== Os02g0508000 Os02g0508000 protein in Oryza sativa ==

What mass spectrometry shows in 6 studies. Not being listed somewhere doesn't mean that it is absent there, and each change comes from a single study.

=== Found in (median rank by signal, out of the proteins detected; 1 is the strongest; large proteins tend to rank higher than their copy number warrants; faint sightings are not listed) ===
- shoot (Oryza sativa with Rhizoctonia solani)	rank 830 of 4300 (1 study)
- shoot	rank 860 of 4300 (1 study)
- leaf	rank 1500 of 7700 (4 studies, 1200 to 2300)
- seed	rank 1400 of 6000 (1 study)
- seedling	rank 2500 of 4200 (1 study)

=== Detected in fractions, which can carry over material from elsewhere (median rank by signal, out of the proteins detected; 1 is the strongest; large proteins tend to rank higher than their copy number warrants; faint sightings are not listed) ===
- shoot, extracellular vesicles (Oryza sativa with Rhizoctonia solani)	rank 400 of 3300 (1 study)
- shoot, extracellular vesicles	rank 590 of 3900 (1 study)